# Mouse MPC3 prostate cancer cells with stable RNF185 knockdown compared with empty-vector controls

RNF185 is a RING-type E3 ubiquitin ligase of the endoplasmic reticulum that takes part in ER-associated degradation, and its low expression has been linked to prostate cancer progression. Mouse MPC3 prostate cancer cells stably expressing an shRNA against RNF185 were compared with cells carrying the empty pLKO vector, with whole-cell proteomes measured by label-free mass spectrometry. The study proposes that loss of RNF185 raises collagen III (COL3A1) and promotes migration and metastasis.

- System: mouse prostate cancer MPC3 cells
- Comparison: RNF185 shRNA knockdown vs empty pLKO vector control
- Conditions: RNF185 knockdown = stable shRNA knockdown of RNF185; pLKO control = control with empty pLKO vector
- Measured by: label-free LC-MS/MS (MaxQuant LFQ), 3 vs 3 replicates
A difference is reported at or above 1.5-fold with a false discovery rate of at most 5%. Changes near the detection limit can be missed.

Of 2383 proteins tested, 83 were higher and 59 lower in “RNF185 knockdown” than in “pLKO control”.

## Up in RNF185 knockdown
- Cnn1 (Calponin-1): 6.4-fold
- Krt19 (Keratin, type I cytoskeletal 19): 5.4-fold
- Krt18 (Keratin, type I cytoskeletal 18): 4.8-fold
- Krt8 (Keratin, type II cytoskeletal 8): 3.9-fold
- Actc1/Acta2/Actg2/… (Actin, alpha cardiac muscle 1): 3.3-fold
- Tgm2 (Protein-glutamine gamma-glutamyltransferase 2): 3-fold
- Crip2 (Cysteine-rich protein 2): 2.7-fold
- Col3a1 (Collagen alpha-1(III) chain): 2.6-fold
- Tapbp (Tapasin): 2.5-fold
- Ezr (Ezrin): 2.5-fold
- Ago2 (Protein argonaute-2): 2.5-fold
- Tubb3 (Tubulin beta-3 chain): 2.3-fold
- Mt1 (Metallothionein-1): 2.3-fold
- Cyp51a1 (Lanosterol 14-alpha demethylase): 2.2-fold
- Vim (Vimentin): 2.2-fold
- Peg10 (Retrotransposon-derived protein PEG10): 2.2-fold
- Fn1 (Fibronectin): 2.2-fold
- Anxa6 (Annexin A6): 2.1-fold
- Lgals9 (Galectin-9): 2.1-fold
- Fkbp5 (Peptidyl-prolyl cis-trans isomerase FKBP5): 2.1-fold
- Swap70 (Switch-associated protein 70): 2.1-fold
- Idi1 (Isopentenyl-diphosphate Delta-isomerase 1): 2-fold
- Hmox1 (Heme oxygenase 1): 1.9-fold
- Camk2g (Calcium/calmodulin-dependent protein kinase type II subunit gamma): 1.9-fold
- Cep170 (Centrosomal protein of 170 kDa): 1.9-fold
- Ctnna1 (Catenin alpha-1): 1.9-fold
- Ptpn12 (Tyrosine-protein phosphatase non-receptor type 12): 1.9-fold
- Triobp (TRIO and F-actin-binding protein): 1.8-fold
- Ncam1 (Neural cell adhesion molecule 1): 1.8-fold
- H2-D1/H2-L (H-2 class I histocompatibility antigen, D-B alpha chain): 1.8-fold
- Cotl1 (Coactosin-like protein): 1.8-fold
- Fads3 (Fatty acid desaturase 3): 1.7-fold
- Gsto1 (Glutathione S-transferase omega-1): 1.7-fold
- Hmgcs1 (Hydroxymethylglutaryl-CoA synthase, cytoplasmic): 1.7-fold
- Tjp2 (Tight junction protein 2): 1.7-fold
- Pdlim7 (PDZ and LIM domain protein 7): 1.7-fold
- Sun2 (SUN domain-containing protein 2): 1.7-fold
- Fdps (Farnesyl pyrophosphate synthase): 1.7-fold
- Eno3 (Beta-enolase): 1.7-fold
- Myl3/Myl1 (Myosin light chain 3): 1.7-fold
- Morf4l1 (Mortality factor 4-like protein 1): 1.6-fold
- Tjp1 (Tight junction protein 1): 1.6-fold
- Aldh1l2 (Mitochondrial 10-formyltetrahydrofolate dehydrogenase): 1.6-fold
- Iqgap1 (Ras GTPase-activating-like protein IQGAP1): 1.6-fold
- Csrp1 (Cysteine and glycine-rich protein 1): 1.6-fold
- Hspb1 (Heat shock protein beta-1): 1.6-fold
- Tubb2a (Tubulin beta-2A chain): 1.6-fold
- Psmg3 (Proteasome assembly chaperone 3): 1.6-fold
- Thbs1 (Thrombospondin-1): 1.6-fold
- Fndc3b (Fibronectin type III domain-containing protein 3B): 1.6-fold
- Rin1 (Ras and Rab interactor 1): 1.6-fold
- Nedd4 (E3 ubiquitin-protein ligase NEDD4): 1.6-fold
- Ptms (Parathymosin): 1.6-fold
- Cpt1a (Carnitine O-palmitoyltransferase 1, liver isoform): 1.6-fold
- Got1 (Aspartate aminotransferase, cytoplasmic): 1.6-fold
- Mesd (LRP chaperone MESD): 1.5-fold
- Rai14 (Ankycorbin): 1.5-fold
- Lman1 (Protein ERGIC-53): 1.5-fold
- Srprb (Signal recognition particle receptor subunit beta): 1.5-fold
- P10404 (MLV-related proviral Env polyprotein): 1.5-fold
- Ccn2 (CCN family member 2): 1.5-fold
- Prkci (Protein kinase C iota type): 1.5-fold

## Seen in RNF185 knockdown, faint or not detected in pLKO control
- Ctnnb1 (Catenin beta-1): 3/3 replicates
- Scd1/Scd3/Scd2 (Acyl-CoA desaturase 1): 3/3 replicates
- Niban1 (Protein Niban 1): 3/3 replicates
- Col1a1 (Collagen alpha-1(I) chain): 3/3 replicates
- Tagln (Transgelin): 3/3 replicates
- Dab2 (Disabled homolog 2): 3/3 replicates
- Msrb3 (Methionine-R-sulfoxide reductase B3, mitochondrial): 3/3 replicates
- Mt2 (Metallothionein-2): 3/3 replicates
- Erlin1 (Erlin-1): 3/3 replicates
- Ripk3 (Receptor-interacting serine/threonine-protein kinase 3): 3/3 replicates
- Mvd (Diphosphomevalonate decarboxylase): 3/3 replicates
- Serpinb1a (Leukocyte elastase inhibitor A): 3/3 replicates
- Apoo (MICOS complex subunit Mic26): 3/3 replicates
- Lama5 (Laminin subunit alpha-5): 3/3 replicates
- Sfxn3 (Sideroflexin-3): 3/3 replicates
- Tmem30a/Tmem30b (Cell cycle control protein 50A): 3/3 replicates
- Golph3 (Golgi phosphoprotein 3): 3/3 replicates
- Ugt1a7 (UDP-glucuronosyltransferase 1A7): 3/3 replicates
- Prrc1 (Protein PRRC1): 3/3 replicates
- TPM2 (Tropomyosin beta chain): 3/3 replicates
- Tpr (Nucleoprotein TPR): 3/3 replicates

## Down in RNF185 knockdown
- Bcat1 (Branched-chain-amino-acid aminotransferase, cytosolic): 4.8-fold
- Ada (Adenosine deaminase): 3.3-fold
- Micall2 (MICAL-like protein 2): 2.1-fold
- Stat5b (Signal transducer and activator of transcription 5B): 2.1-fold
- Plpp1 (Phospholipid phosphatase 1): 2.1-fold
- Itpk1 (Inositol-tetrakisphosphate 1-kinase): 2-fold
- Xdh (Xanthine dehydrogenase/oxidase): 1.9-fold
- Nfkb2 (Nuclear factor NF-kappa-B p100 subunit): 1.9-fold
- Ly75 (Lymphocyte antigen 75): 1.9-fold
- Lox (Protein-lysine 6-oxidase): 1.8-fold
- Sarnp (SAP domain-containing ribonucleoprotein): 1.8-fold
- Hnrnpa3 (Heterogeneous nuclear ribonucleoprotein A3): 1.8-fold
- Mybbp1a (Myb-binding protein 1A): 1.8-fold
- Ddx21 (Nucleolar RNA helicase 2): 1.8-fold
- Alyref/Alyref2 (THO complex subunit 4): 1.8-fold
- Nop2 (28S rRNA (cytosine-C(5))-methyltransferase): 1.8-fold
- Rsl1d1 (Ribosomal L1 domain-containing protein 1): 1.8-fold
- Lmnb1 (Lamin-B1): 1.7-fold
- Rab32 (Ras-related protein Rab-32): 1.7-fold
- Htatsf1 (17S U2 SnRNP complex component HTATSF1): 1.7-fold
- Blvrb (Flavin reductase (NADPH)): 1.7-fold
- Hm13 (Signal peptide peptidase): 1.7-fold
- Utp20 (Small subunit processome component 20 homolog): 1.7-fold
- Slc16a1 (Monocarboxylate transporter 1): 1.7-fold
- Tra2b (Transformer-2 protein homolog beta): 1.7-fold
- Igbp1 (Immunoglobulin-binding protein 1): 1.6-fold
- Cda (Cytidine deaminase): 1.6-fold
- Slc7a6 (Y+L amino acid transporter 2): 1.6-fold
- Hnrnpa2b1 (Heterogeneous nuclear ribonucleoproteins A2/B1): 1.6-fold
- Acaa2 (3-ketoacyl-CoA thiolase, mitochondrial): 1.6-fold
- Bsg (Basigin): 1.6-fold
- Usp39 (Ubiquitin carboxyl-terminal hydrolase 39): 1.6-fold
- Cpox (Oxygen-dependent coproporphyrinogen-III oxidase, mitochondrial): 1.6-fold
- Hibadh (3-hydroxyisobutyrate dehydrogenase, mitochondrial): 1.6-fold
- Rnf213 (E3 ubiquitin-protein ligase RNF213): 1.6-fold
- Npr3 (Atrial natriuretic peptide receptor 3): 1.5-fold
- Magohb/Magoh (Protein mago nashi homolog 2): 1.5-fold
- Prpf6 (Pre-mRNA-processing factor 6): 1.5-fold
- Hnrnph2 (Heterogeneous nuclear ribonucleoprotein H2): 1.5-fold
- Fam98b (Protein FAM98B): 1.5-fold
- H1-4 (Histone H1.4): 1.5-fold
- Ercc6l (DNA excision repair protein ERCC-6-like): 1.5-fold
- Pgd (6-phosphogluconate dehydrogenase, decarboxylating): 1.5-fold
- Snrpd2 (Small nuclear ribonucleoprotein Sm D2): 1.5-fold
- Cpne1 (Copine-1): 1.5-fold
- Lyar (Cell growth-regulating nucleolar protein): 1.5-fold

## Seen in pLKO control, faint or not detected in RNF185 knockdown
- Cfap157 (Cilia- and flagella-associated protein 157): 3/3 replicates
- Hdac1 (Histone deacetylase 1): 3/3 replicates
- Psmd10 (26S proteasome non-ATPase regulatory subunit 10): 3/3 replicates
- Gigyf2 (GRB10-interacting GYF protein 2): 3/3 replicates
- Paxbp1 (PAX3- and PAX7-binding protein 1): 3/3 replicates
- Psme4 (Proteasome activator complex subunit 4): 3/3 replicates
- Sms (Spermine synthase): 3/3 replicates
- Ndufa7 (NADH dehydrogenase [ubiquinone] 1 alpha subcomplex subunit 7): 3/3 replicates
- Anapc5 (Anaphase-promoting complex subunit 5): 3/3 replicates
- Serpine1 (Plasminogen activator inhibitor 1): 3/3 replicates
- Pcyox1 (Prenylcysteine oxidase 1): 3/3 replicates
- Stt3b (Dolichyl-diphosphooligosaccharide--protein glycosyltransferase subunit STT3B): 3/3 replicates
- Lrrc8c (Volume-regulated anion channel subunit LRRC8C): 3/3 replicates

Fibrillar collagens rise with the knockdown: collagen III goes up 2.6-fold and collagen I was detected only in knockdown cells, together with fibronectin and vimentin, and smooth-muscle-type cytoskeletal proteins such as calponin-1, smooth muscle actin isoforms and transgelin also increase. Keratins 8, 18 and 19 rise about 4- to 5-fold (3.9 to 5.4) at the same time, so the shift is not a simple loss of epithelial character, while several nucleolar ribosome-biogenesis proteins (Ddx21, Nop2, Rsl1d1, Mybbp1a, Utp20) fall modestly. The comparison rests on a single stably transduced knockdown line, so some changes could reflect off-target effects of the hairpin or drift of the selected population.